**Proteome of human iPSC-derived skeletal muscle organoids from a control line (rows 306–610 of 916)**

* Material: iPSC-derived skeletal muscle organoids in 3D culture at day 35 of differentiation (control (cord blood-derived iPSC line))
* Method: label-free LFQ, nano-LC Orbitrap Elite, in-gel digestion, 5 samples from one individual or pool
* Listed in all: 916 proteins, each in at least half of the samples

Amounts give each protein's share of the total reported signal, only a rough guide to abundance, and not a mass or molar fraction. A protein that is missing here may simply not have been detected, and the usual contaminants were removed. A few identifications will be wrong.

* TUFM: 0.049%
* ADH5: 0.048%
* MDH1: 0.048%
* PRPF19: 0.047%
* FDPS: 0.047%
* RPL13: 0.047%
* NUTF2: 0.047%, seen in 3 of 5
* IGF2BP2: 0.047%
* PCBP2: 0.047%, seen in 3 of 5
* RPL23A: 0.046%
* ARF3/ARF1: 0.046%
* PSPC1: 0.046%
* DDOST: 0.046%
* SDHA: 0.046%
* EWSR1: 0.046%
* ERLIN2: 0.045%
* ATP1A3/ATP1A2: 0.045%
* ILF3: 0.045%
* PHB2: 0.045%
* UQCRC1: 0.045%, seen in 4 of 5
* PSMA4: 0.044%, seen in 3 of 5
* COL1A2: 0.044%
* RPL5: 0.044%, seen in 4 of 5
* RAB5C: 0.044%
* RPL27: 0.044%
* CALM3/CALM2/CALM1: 0.043%, seen in 3 of 5
* MAPT: 0.043%
* CNN3: 0.043%
* CNPY2: 0.043%
* FN1: 0.043%
* SAFB: 0.043%
* CBX5: 0.043%
* ANP32A: 0.043%, seen in 3 of 5
* FH: 0.042%
* TRA2B: 0.042%, seen in 4 of 5
* SNRPB/SNRPN: 0.042%
* SLC25A6: 0.042%
* SRSF10: 0.042%, seen in 4 of 5
* SNU13: 0.042%
* CTSD: 0.042%
* PSMC4: 0.042%
* GAP43: 0.042%
* MYL6: 0.042%, seen in 4 of 5
* KIF5C: 0.042%
* NPEPPS: 0.041%
* CIRBP: 0.041%, seen in 4 of 5
* PSMA3: 0.041%, seen in 4 of 5
* ACO2: 0.041%
* ARF4: 0.041%, seen in 4 of 5
* SF3B2: 0.041%
* DLST: 0.041%
* PSMB4: 0.041%, seen in 4 of 5
* RPL13A/RPL13AP3: 0.041%
* CRABP2: 0.041%, seen in 4 of 5
* PSMD13: 0.04%
* ANXA6: 0.04%
* FKBP1A: 0.04%
* OTUB1: 0.04%
* HMGB1: 0.04%
* GLUD1/GLUD2: 0.04%
* SPTBN1: 0.04%
* FASN: 0.04%
* COX5A: 0.04%, seen in 4 of 5
* RPL7A: 0.04%
* MYEF2: 0.04%
* DYNC1I2: 0.04%
* PPP1CA: 0.04%
* VAPB: 0.039%
* SRP9: 0.039%
* VDAC3: 0.039%
* RPS8: 0.039%, seen in 4 of 5
* DCX: 0.039%
* PSMB1: 0.039%
* RPS15A: 0.039%
* NASP: 0.039%
* CSNK2B: 0.039%
* RPL22: 0.038%
* COX4I1: 0.038%
* SSB: 0.038%
* PSMD6: 0.037%
* SFXN1: 0.037%
* KLC1: 0.037%
* HK1: 0.037%
* RPLP2: 0.037%
* MYH9: 0.037%
* PCYOX1: 0.037%
* CS: 0.037%
* SCP2: 0.036%
* RPL7: 0.036%, seen in 4 of 5
* SF3B3: 0.036%
* PFKM: 0.036%
* DDX1: 0.036%
* DCTN2: 0.036%
* RAD23B: 0.036%
* RBM4: 0.036%
* COL26A1: 0.036%
* SARNP: 0.035%
* RPS12: 0.035%, seen in 3 of 5
* AP2B1: 0.035%
* SRRM2: 0.035%
* RAB2A: 0.035%
* TPM1: 0.035%
* HSPA4: 0.035%
* IMPDH2: 0.035%
* HNRNPUL2: 0.035%
* VPS35: 0.035%
* RPL6: 0.034%
* VAMP2/VAMP3: 0.034%, seen in 3 of 5
* RPS9: 0.034%, seen in 4 of 5
* AK4: 0.034%, seen in 4 of 5
* FKBP4: 0.034%
* ACTR3: 0.034%
* PARP1: 0.034%
* SNRPE: 0.034%, seen in 4 of 5
* LFNG: 0.034%
* TNPO1: 0.034%
* ALDH7A1: 0.034%
* CTNNA1: 0.034%
* HDGF: 0.034%
* PTBP2: 0.033%
* SHMT2: 0.033%
* UQCRC2: 0.033%
* PAFAH1B1: 0.033%
* CYCS: 0.032%, seen in 3 of 5
* AKR1A1: 0.032%
* EPRS1: 0.032%
* ATP6V1A: 0.032%
* RPS19: 0.032%, seen in 4 of 5
* TMED10: 0.032%, seen in 4 of 5
* CYC1: 0.032%, seen in 4 of 5
* KRAS/NRAS/HRAS: 0.032%
* SNRPD2: 0.031%, seen in 4 of 5
* RPS3A: 0.031%
* PSMC5: 0.031%
* H1-10: 0.031%, seen in 4 of 5
* CKAP4: 0.031%
* RPS10/RPS10P5: 0.031%
* CSE1L: 0.031%
* TMPO: 0.031%
* EIF2S1: 0.03%
* SRI: 0.03%
* RPL4: 0.03%, seen in 4 of 5
* PPA1: 0.03%
* RALY: 0.03%
* GLO1: 0.03%
* AGRN: 0.03%
* CCAR2: 0.03%
* TXNDC5: 0.03%, seen in 4 of 5
* ABAT: 0.029%
* PSMB5: 0.029%
* PSMB2: 0.029%
* NAPA: 0.029%
* HDAC2/HDAC1: 0.029%
* STXBP1: 0.029%
* GET3: 0.029%, seen in 4 of 5
* SNRNP70: 0.029%, seen in 4 of 5
* PAICS: 0.029%
* CAND1: 0.029%
* SF3A1: 0.029%
* PAK2: 0.029%
* ARPC4: 0.029%
* YARS1: 0.029%
* RANBP1: 0.029%, seen in 4 of 5
* EEF1B2: 0.029%, seen in 3 of 5
* PABPC1: 0.029%
* MSI1: 0.028%
* CRYZ: 0.028%
* EIF6: 0.028%, seen in 4 of 5
* HDGFL3: 0.028%, seen in 4 of 5
* ERP44: 0.028%
* PSMD2: 0.028%
* CHCHD3: 0.028%
* FLNA: 0.028%
* RBM25: 0.028%
* SF3A3: 0.028%
* PPP2CA/PPP2CB: 0.028%
* RBM8A: 0.028%
* BCLAF1: 0.028%
* MYL12B/MYL12A: 0.028%
* GNPDA1: 0.027%, seen in 4 of 5
* QKI: 0.027%
* COPB2: 0.027%
* AHCYL1: 0.027%
* HSP90AB4P: 0.027%, seen in 3 of 5
* GAA: 0.027%
* ECH1: 0.027%, seen in 4 of 5
* PSMD8: 0.027%
* NUDC: 0.027%
* BUB3: 0.026%, seen in 4 of 5
* ATP6V1B2: 0.026%
* USP5: 0.026%
* PYCR1: 0.026%
* ALDH2: 0.026%
* PSMC3: 0.026%
* ECHS1: 0.026%, seen in 4 of 5
* ACTL6A: 0.026%
* HSD17B10: 0.025%
* BZW1: 0.025%, seen in 4 of 5
* OAT: 0.025%
* ERO1A: 0.025%
* CNTN2: 0.025%, seen in 4 of 5
* FKBP3: 0.025%, seen in 4 of 5
* AKR1C2/AKR1C1/AKR1C3: 0.025%, seen in 4 of 5
* SND1: 0.025%
* RDX: 0.025%
* TSN: 0.025%
* PSMD1: 0.025%
* VPS29: 0.025%
* HACD3: 0.024%, seen in 4 of 5
* PRKAR2A: 0.024%, seen in 4 of 5
* CTBP1: 0.024%, seen in 4 of 5
* HNRNPF: 0.024%
* DCTN1: 0.024%
* PAFAH1B2: 0.024%, seen in 4 of 5
* PRMT1: 0.024%, seen in 4 of 5
* GLOD4: 0.024%, seen in 4 of 5
* RPS4X: 0.024%
* SUPT16H: 0.024%
* MAPK1: 0.024%
* DECR1: 0.024%
* CNDP2: 0.024%, seen in 4 of 5
* HUWE1: 0.023%, seen in 4 of 5
* SSRP1: 0.023%
* DDX3X: 0.023%
* CPSF6: 0.023%
* COL1A1: 0.023%, seen in 4 of 5
* TXNL1: 0.023%
* UGGT1: 0.023%
* NOVA2: 0.023%
* SNRNP200: 0.023%
* DHX15: 0.023%
* ETFA: 0.023%
* PGLS: 0.023%
* U2AF2: 0.023%, seen in 4 of 5
* NSF: 0.023%
* PGAM5: 0.023%
* PSMD3: 0.023%
* RPS23: 0.022%
* VCAN: 0.022%, seen in 3 of 5
* ELOC: 0.022%, seen in 4 of 5
* RPL18: 0.022%
* CAP1: 0.022%
* SRRT: 0.022%
* PDHB: 0.022%, seen in 4 of 5
* COLGALT1: 0.022%, seen in 3 of 5
* TALDO1: 0.022%, seen in 3 of 5
* CPSF7: 0.022%
* SEPTIN3: 0.022%
* HMGCS1: 0.022%
* AP2A1: 0.022%
* ATP5F1C: 0.022%, seen in 3 of 5
* RPN2: 0.022%
* GLIPR2: 0.022%
* AKR1B1: 0.022%, seen in 3 of 5
* RPS13: 0.021%, seen in 4 of 5
* SMC3: 0.021%
* DDX5: 0.021%
* PCMT1: 0.021%
* HDGFL2: 0.021%
* FXR1: 0.021%
* TIA1: 0.021%
* GPC2: 0.021%
* PUF60: 0.021%
* HMGA2: 0.021%
* ACIN1: 0.021%
* SRSF6: 0.021%, seen in 3 of 5
* VARS1: 0.02%, seen in 4 of 5
* SLC3A2: 0.02%, seen in 4 of 5
* UBA2: 0.02%
* NARS1: 0.02%
* CXADR: 0.02%
* PNN: 0.02%, seen in 4 of 5
* CAPRIN1: 0.02%, seen in 4 of 5
* NDUFS3: 0.02%
* RALA: 0.019%
* PYGB: 0.019%
* NCAN: 0.019%
* SEPTIN9: 0.019%
* ACTN2: 0.019%
* ACAT2: 0.019%, seen in 3 of 5
* TPM2: 0.019%
* EIF3F: 0.019%
* FAM98B: 0.019%, seen in 3 of 5
* ACAA2: 0.019%
* STRAP: 0.019%
* TPT1: 0.019%, seen in 4 of 5
* DDX6: 0.019%, seen in 4 of 5
* GRPEL1: 0.019%, seen in 4 of 5
* IPO7: 0.019%
* ETFB: 0.018%
* CTNNB1: 0.018%
* NACA: 0.018%, seen in 4 of 5
* PDHA1: 0.018%, seen in 3 of 5
* LSM6: 0.018%, seen in 4 of 5
* UBE2I: 0.018%, seen in 4 of 5
* RNH1: 0.018%
* RUFY3: 0.018%
* PXDN: 0.018%
* FAM162A: 0.018%
* PLEC: 0.018%
* BTF3L4: 0.018%
* ATP5PB: 0.018%
* SMU1: 0.018%, seen in 4 of 5
* VTA1: 0.018%, seen in 4 of 5
* DYNLRB1/DYNLRB2: 0.018%, seen in 4 of 5